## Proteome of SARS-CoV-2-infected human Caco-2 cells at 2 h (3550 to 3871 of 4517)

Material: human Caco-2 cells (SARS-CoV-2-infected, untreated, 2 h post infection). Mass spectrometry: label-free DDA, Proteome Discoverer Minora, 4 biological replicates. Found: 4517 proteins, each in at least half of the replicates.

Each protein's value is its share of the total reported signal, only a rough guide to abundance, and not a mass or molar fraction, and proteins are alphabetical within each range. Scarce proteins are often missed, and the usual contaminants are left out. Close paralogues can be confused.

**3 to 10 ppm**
Gene name	Protein
A1CF	APOBEC1 complementation factor
ABR	Active breakpoint cluster region-related protein
ACOT1	Acyl-coenzyme A thioesterase 1
ACSF3	Malonate--CoA ligase ACSF3, mitochondrial
ACTR1B	Beta-centractin
ADA	Adenosine deaminase
ADAM17	Disintegrin and metalloproteinase domain-containing protein 17
AFTPH	Aftiphilin
AGPAT1	1-acyl-sn-glycerol-3-phosphate acyltransferase alpha
AIDA	Axin interactor, dorsalization-associated protein
ALDH4A1	Delta-1-pyrroline-5-carboxylate dehydrogenase, mitochondrial
ANKRD17	Ankyrin repeat domain-containing protein 17
AP1S1	AP-1 complex subunit sigma-1A
APOO	MICOS complex subunit MIC26
ARHGAP17	Rho GTPase-activating protein 17
ARHGEF12	Rho guanine nucleotide exchange factor 12
ARMC10	Armadillo repeat-containing protein 10
ASF1A	Histone chaperone ASF1A
ATG4B	Cysteine protease ATG4B
ATM	Serine-protein kinase ATM
ATOX1	Copper transport protein ATOX1
ATP2C1	Calcium-transporting ATPase type 2C member 1
BAZ1A	Bromodomain adjacent to zinc finger domain protein 1A
BCKDHA	2-oxoisovalerate dehydrogenase subunit alpha, mitochondrial
BDH2	Dehydrogenase/reductase SDR family member 6
BIRC6	Dual E2 ubiquitin-conjugating enzyme/E3 ubiquitin-protein ligase BIRC6
BRAP	BRCA1-associated protein
BRCC3	Lys-63-specific deubiquitinase BRCC36
BRD2	Bromodomain-containing protein 2
BRD4	Bromodomain-containing protein 4
C1D	Nuclear nucleic acid-binding protein C1D
CASP7	Caspase-7
cbsl	Cystathionine beta-synthase-like protein
CCDC12	Coiled-coil domain-containing protein 12
CCDC50	Coiled-coil domain-containing protein 50
CCDC59	Thyroid transcription factor 1-associated protein 26
CCDC97	Coiled-coil domain-containing protein 97
CCNB2	G2/mitotic-specific cyclin-B2
CCNY	Cyclin-Y
CD320	CD320 antigen
CDC20	Cell division cycle protein 20 homolog
CDHR5	Cadherin-related family member 5
CEBPA	CCAAT/enhancer-binding protein alpha
CETN2	Centrin-2
CHD1	Chromodomain-helicase-DNA-binding protein 1
CIAO2A	Cytosolic iron-sulfur assembly component 2A
CLCC1	Chloride channel CLIC-like protein 1
CLCN5	H(+)/Cl(-) exchange transporter 5
CLIC5	Chloride intracellular channel protein 5
CLN6	Ceroid-lipofuscinosis neuronal protein 6
CLU	Clusterin
CMTM4	CKLF-like MARVEL transmembrane domain-containing protein 4
COA7	Cytochrome c oxidase assembly factor 7
COG3	Conserved oligomeric Golgi complex subunit 3
COG8	Conserved oligomeric Golgi complex subunit 8
COL6A1	Collagen alpha-1(VI) chain
COPS7B	COP9 signalosome complex subunit 7b
COQ6	Ubiquinone biosynthesis monooxygenase COQ6, mitochondrial
COQ8A	Atypical kinase COQ8A, mitochondrial
COX19	Cytochrome c oxidase assembly protein COX19
CRB3	Protein crumbs homolog 3
CRIPT	Cysteine-rich PDZ-binding protein
CTSL	Procathepsin L
D2HGDH	D-2-hydroxyglutarate dehydrogenase, mitochondrial
DAGLB	Diacylglycerol lipase-beta
DAPK3	Death-associated protein kinase 3
DBT	Lipoamide acyltransferase component of branched-chain alpha-keto acid dehydrogenase complex, mitochondrial
DCAKD	Dephospho-CoA kinase domain-containing protein
DCP1A	mRNA-decapping enzyme 1A
DCTN6	Dynactin subunit 6
DDB2	DNA damage-binding protein 2
DDX19A	ATP-dependent RNA helicase DDX19A
DDX20	Probable ATP-dependent RNA helicase DDX20
DECR2	Peroxisomal 2,4-dienoyl-CoA reductase [(3E)-enoyl-CoA-producing]
DGLUCY	D-glutamate cyclase, mitochondrial
DHX35	Probable ATP-dependent RNA helicase DHX35
DLG3	Disks large homolog 3
DNAJB6	DnaJ homolog subfamily B member 6
DNAJC17	DnaJ homolog subfamily C member 17
DNTTIP1	Deoxynucleotidyltransferase terminal-interacting protein 1
DOCK6	Dedicator of cytokinesis protein 6
DPH5	Diphthine methyl ester synthase
DUSP12	Dual specificity protein phosphatase 12
EHMT1	Histone-lysine N-methyltransferase EHMT1
EIF4E2	Eukaryotic translation initiation factor 4E type 2
EIF4EBP1	Eukaryotic translation initiation factor 4E-binding protein 1
ELMO2	Engulfment and cell motility protein 2
ELOA	Elongin-A
EMC6	ER membrane protein complex subunit 6
ENO2	Gamma-enolase
EPS15	Epidermal growth factor receptor substrate 15
EPS8L3	Epidermal growth factor receptor kinase substrate 8-like protein 3
ERI1	3'-5' exoribonuclease 1
ETNK1	Ethanolamine kinase 1
EXD2	Exonuclease 3'-5' domain-containing protein 2
FADS1	Acyl-CoA (8-3)-desaturase
FAM118B	Protein FAM118B
FAM83B	Protein FAM83B
FBLN1	Fibulin-1
FGD3	FYVE, RhoGEF and PH domain-containing protein 3
FHL3	Four and a half LIM domains protein 3
FITM2	Acyl-coenzyme A diphosphatase FITM2
FKBP15	FK506-binding protein 15
FNBP1L	Formin-binding protein 1-like
FOXP4	Forkhead box protein P4
FSAF1	40S small subunit processome assembly factor 1
FUCA2	Plasma alpha-L-fucosidase
GABPA	GA-binding protein alpha chain
GALNT7	N-acetylgalactosaminyltransferase 7
GATB	Glutamyl-tRNA(Gln) amidotransferase subunit B, mitochondrial
GATD1	Glutamine amidotransferase-like class 1 domain-containing protein 1
GCFC2	Intron Large complex component GCFC2
GEMIN2	Gem-associated protein 2
GEMIN6	Gem-associated protein 6
GGPS1	Geranylgeranyl pyrophosphate synthase
GINS1	DNA replication complex GINS protein PSF1
GMNN	Geminin
GNG10	Guanine nucleotide-binding protein G(I)/G(S)/G(O) subunit gamma-10
GOLGA3	Golgin subfamily A member 3
GON7	EKC/KEOPS complex subunit GON7
GPALPP1	GPALPP motifs-containing protein 1
GPN1	GPN-loop GTPase 1
GPT2	Alanine aminotransferase 2
GRB7	Growth factor receptor-bound protein 7
GSDMD	Gasdermin-D
GSK3A	Glycogen synthase kinase-3 alpha
GUF1	Translation factor GUF1, mitochondrial
HAAO	3-hydroxyanthranilate 3,4-dioxygenase
HABP4	Intracellular hyaluronan-binding protein 4
HAUS4	HAUS augmin-like complex subunit 4
HAVCR1	Hepatitis A virus cellular receptor 1
HDAC3	Histone deacetylase 3
HDAC6	Protein deacetylase HDAC6
HDDC2	5'-deoxynucleotidase HDDC2
HECTD1	E3 ubiquitin-protein ligase HECTD1
HEPH	Hephaestin
HSBP1	Heat shock factor-binding protein 1
ICMT	Protein-S-isoprenylcysteine O-methyltransferase
IGSF3	Immunoglobulin superfamily member 3
IL18	Interleukin-18
IL6ST	Interleukin-6 receptor subunit beta
IMP3	U3 small nucleolar ribonucleoprotein protein IMP3
IMPA1	Inositol monophosphatase 1
INPP1	Inositol polyphosphate 1-phosphatase
INTS13	Integrator complex subunit 13
INTS9	Integrator complex subunit 9
IRS1	Insulin receptor substrate 1
ISOC2	Isochorismatase domain-containing protein 2
ISY1	Pre-mRNA-splicing factor ISY1 homolog
KANSL1	KAT8 regulatory NSL complex subunit 1
KDM5C	Lysine-specific demethylase 5C
KEAP1	Kelch-like ECH-associated protein 1
KIAA0319L	Dyslexia-associated protein KIAA0319-like protein
KIAA1191	Putative monooxygenase p33MONOX
KIF13B	Kinesin-like protein KIF13B
KIF21A	Kinesin-like protein KIF21A
KIN	DNA/RNA-binding protein KIN17
LAGE3	EKC/KEOPS complex subunit LAGE3
LAMTOR5	Ragulator complex protein LAMTOR5
LLGL2	LLGL scribble cell polarity complex component 2
LPCAT1	Lysophosphatidylcholine acyltransferase 1
MAN2B1	Lysosomal alpha-mannosidase
MAP1LC3B	Microtubule-associated protein 1 light chain 3 beta
MAP3K20	Mitogen-activated protein kinase kinase kinase 20
MDK	Midkine
MED10	Mediator of RNA polymerase II transcription subunit 10
MED16	Mediator of RNA polymerase II transcription subunit 16
MED27	Mediator of RNA polymerase II transcription subunit 27
MED8	Mediator of RNA polymerase II transcription subunit 8
METTL14	N(6)-adenosine-methyltransferase non-catalytic subunit METTL14
METTL5	rRNA N(6)-adenosine-methyltransferase METTL5
MIA3	Transport and Golgi organization protein 1 homolog
MLLT1	Protein ENL
MMP14	Matrix metalloproteinase-14
MMTAG2	Multiple myeloma tumor-associated protein 2
MNAT1	CDK-activating kinase assembly factor MAT1
MPP1	55 kDa erythrocyte membrane protein
MPV17	Mitochondrial inner membrane protein Mpv17
MRGBP	MRG/MORF4L-binding protein
MRPL33	Large ribosomal subunit protein bL33m
MRPL52	Large ribosomal subunit protein mL52
MTG2	Mitochondrial ribosome-associated GTPase 2
MTOR	Serine/threonine-protein kinase mTOR
MTPAP	Poly(A) RNA polymerase, mitochondrial
MYLK	Myosin light chain kinase, smooth muscle
NACC1	Nucleus accumbens-associated protein 1
NAXD	ATP-dependent (S)-NAD(P)H-hydrate dehydratase
NCK1	SH2/SH3 adapter protein NCK1
NDUFB8	NADH dehydrogenase [ubiquinone] 1 beta subcomplex subunit 8, mitochondrial
NEMF	Ribosome quality control complex subunit NEMF
NFATC2IP	NFATC2-interacting protein
NHLRC3	NHL repeat-containing protein 3
NHSL3	NHS-like protein 3
NME4	Nucleoside diphosphate kinase, mitochondrial
NMI	N-myc-interactor
NMRAL1	NmrA-like family domain-containing protein 1
NOMO2	BOS complex subunit NOMO2
NOP10	H/ACA ribonucleoprotein complex subunit 3
NOPCHAP1	NOP protein chaperone 1
NRF1	Nuclear respiratory factor 1
NRM	Nurim
NUDT3	Diphosphoinositol polyphosphate phosphohydrolase 1
ORC5	Origin recognition complex subunit 5
OSTF1	Osteoclast-stimulating factor 1
PARN	Poly(A)-specific ribonuclease PARN
PDK1	[Pyruvate dehydrogenase (acetyl-transferring)] kinase isozyme 1, mitochondrial
PHF14	PHD finger protein 14
PHF2	Lysine-specific demethylase PHF2
PHF3	PHD finger protein 3
PI4K2A	Phosphatidylinositol 4-kinase type 2-alpha
PINX1	PIN2/TERF1-interacting telomerase inhibitor 1
PLPP3	Phospholipid phosphatase 3
PLXNA1	Plexin-A1
PMM1	Phosphomannomutase 1
POLA2	DNA polymerase alpha subunit B
POLR1B	DNA-directed RNA polymerase I subunit RPA2
POMP	Proteasome maturation protein
PPOX	Protoporphyrinogen oxidase
PPP1R13L	RelA-associated inhibitor
PPP1R9B	Neurabin-2
PRKAR1B	cAMP-dependent protein kinase type I-beta regulatory subunit
PRMT7	Protein arginine N-methyltransferase 7
PROSER2	Proline and serine-rich protein 2
PRRC2B	Protein PRRC2B
PSEN1	Presenilin-1
PSMG3	Proteasome assembly chaperone 3
PTER	N-acetyltaurine hydrolase
PTPRK	Receptor-type tyrosine-protein phosphatase kappa
QTRT1	Queuine tRNA-ribosyltransferase catalytic subunit 1
RAB5A	Ras-related protein Rab-5A
RAB8B	Ras-related protein Rab-8B
RABEPK	Rab9 effector protein with kelch motifs
RARS2	Probable arginine--tRNA ligase, mitochondrial
RASA1	Ras GTPase-activating protein 1
RBBP8NL	RBBP8 N-terminal-like protein
RBM7	RNA-binding protein 7
RBPMS	RNA-binding protein with multiple splicing
RDH13	Retinol dehydrogenase 13
RGN	Regucalcin
RHOT1	Mitochondrial Rho GTPase 1
RIN1	Ras and Rab interactor 1
RMND1	Required for meiotic nuclear division protein 1 homolog
RNF149	E3 ubiquitin-protein ligase RNF149
RNGTT	mRNA-capping enzyme
RPS19BP1	Active regulator of SIRT1
RRP36	Ribosomal RNA processing protein 36 homolog
RSBN1L	Lysine-specific demethylase RSBN1L
RXRA	Retinoic acid receptor RXR-alpha
S100A16	Protein S100-A16
SAPCD2	Suppressor APC domain-containing protein 2
SCAF8	SR-related and CTD-associated factor 8
SCO2	Protein SCO2 homolog, mitochondrial
SDHD	Succinate dehydrogenase [ubiquinone] cytochrome b small subunit, mitochondrial
SENP3	Sentrin-specific protease 3
SH2D4A	SH2 domain-containing protein 4A
SH3BGRL	Adapter SH3BGRL
SH3BP1	SH3 domain-binding protein 1
SIGIRR	Single Ig IL-1-related receptor
SIRPA	Tyrosine-protein phosphatase non-receptor type substrate 1
SIRT3	NAD-dependent protein deacetylase sirtuin-3, mitochondrial
SLC25A46	Mitochondrial outer membrane protein SLC25A46
SLC37A4	Glucose-6-phosphate exchanger SLC37A4
SLMAP	Sarcolemmal membrane-associated protein
SMAD4	Mothers against decapentaplegic homolog 4
SMARCAD1	SWI/SNF-related matrix-associated actin-dependent regulator of chromatin subfamily A containing DEAD/H box 1
SPDL1	Protein Spindly
SPNS1	Protein spinster homolog 1
STX16	Syntaxin-16
STX18	Syntaxin-18
STX8	Syntaxin-8
STXBP3	Syntaxin-binding protein 3
SULT2A1	Sulfotransferase 2A1
TBC1D9B	TBC1 domain family member 9B
TERF2	Telomeric repeat-binding factor 2
TEX264	Testis-expressed protein 264
THUMPD3	tRNA (guanine(6)-N(2))-methyltransferase THUMP3
TIA1	Cytotoxic granule associated RNA binding protein TIA1
TIMELESS	Protein timeless homolog
TIMM17A	Mitochondrial import inner membrane translocase subunit Tim17-A
TM7SF2	Delta(14)-sterol reductase TM7SF2
TMBIM6	Bax inhibitor 1
TMED1	Transmembrane emp24 domain-containing protein 1
TMEM120A	Transmembrane protein 120A
TMEM201	Transmembrane protein 201
TMEM209	Transmembrane protein 209
TMEM263	Transmembrane protein 263
TNFRSF10B	Tumor necrosis factor receptor superfamily member 10B
TOM1	Target of Myb1 membrane trafficking protein
TOP3A	DNA topoisomerase 3-alpha
TRIM14	Tripartite motif-containing protein 14
TRIP4	Activating signal cointegrator 1
TRIP6	Thyroid receptor-interacting protein 6
TRMT2A	tRNA (uracil-5-)-methyltransferase homolog A
TRRAP	Transformation/transcription domain-associated protein
TRUB1	Pseudouridylate synthase TRUB1
TTPAL	Alpha-tocopherol transfer protein-like
UBAC2	Ubiquitin-associated domain-containing protein 2
UBAP1	Ubiquitin-associated protein 1
UBE2A	Ubiquitin-conjugating enzyme E2 A
UBR7	Putative E3 ubiquitin-protein ligase UBR7
UPF3B	Regulator of nonsense transcripts 3B
USP24	Ubiquitin carboxyl-terminal hydrolase 24
VAC14	Protein VAC14 homolog
VMA22	Vacuolar ATPase assembly protein VMA22
VPS13C	Intermembrane lipid transfer protein VPS13C
VPS33B	Vacuolar protein sorting-associated protein 33B
VPS53	Vacuolar protein sorting-associated protein 53 homolog
VRK2	Serine/threonine-protein kinase VRK2
WAC	WW domain-containing adapter protein with coiled-coil
WARS2	Tryptophan--tRNA ligase, mitochondrial
WASHC4	WASH complex subunit 4
WIPF2	WAS/WASL-interacting protein family member 2
WRNIP1	ATPase WRNIP1
WTAP	Pre-mRNA-splicing regulator WTAP
YIPF6	Protein YIPF6
ZBED1	E3 SUMO-protein ligase ZBED1
ZC3HC1	Zinc finger C3HC-type protein 1
ZCCHC3	Zinc finger CCHC domain-containing protein 3
ZMYM2	Zinc finger MYM-type protein 2
ZNF346	Zinc finger protein 346
ZNF384	Zinc finger protein 384
ZNF706	Zinc finger protein 706